== Drosophila melanogaster RfC38 Replication factor C 38kD subunit, isoform A [Q9U9Q1] ==

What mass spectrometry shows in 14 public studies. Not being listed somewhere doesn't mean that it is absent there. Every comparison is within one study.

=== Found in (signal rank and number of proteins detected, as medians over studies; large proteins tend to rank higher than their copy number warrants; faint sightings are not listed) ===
S2R+ cells [#1200 of 4200 (1 study)]
S2 cells (Drosophila melanogaster with Cricket paralysis virus) [#800 of 1400 (1 study)]
S2 cells [#820 of 1400 (1 study)]
embryo [#950 of 1600 (1 study)]
prepupa [#2600 of 6900 (1 study)]
whole body [#3100 of 4900 (2 studies, 1600 to 4500)]
larva [#3300 of 5000 (1 study)]
testis [#3500 of 5700 (1 study)]

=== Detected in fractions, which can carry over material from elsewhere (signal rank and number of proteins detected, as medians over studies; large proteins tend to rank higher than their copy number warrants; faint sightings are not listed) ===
embryo, nucleus [#190 of 3600 (1 study)]
L2-4 cells, chromatin [#260 of 3400 (1 study)]
Kc167 cells, nucleus [#300 of 3600 (1 study)]
L2-4 cells, soluble nuclear extract [#360 of 3800 (1 study)]
embryo, nuclear matrix [#240 of 1300 (1 study)]
L2-4 cells, final pellet [#590 of 3300 (1 study)]
S2 cells, lipid droplets [#960 of 4100 (1 study)]
L2-4 cells, membranes [#980 of 3900 (1 study)]
L2-4 cells, cytoplasm [#960 of 3300 (1 study)]

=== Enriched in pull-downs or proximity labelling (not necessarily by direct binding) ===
meta-loop anchor L24_A28 DNA vs control DNA pull-down, in DNA pull-downs of in vitro assembled chromatin from Drosophila melanogaster embryo extract incubated with adult head nuclear extract: 2.1-fold (n=3)
double-stranded ISD vs single-stranded ISD DNA, in nucleic acid affinity pull-downs from lysates of Drosophila melanogaster S2 cells: 3-fold (n=3)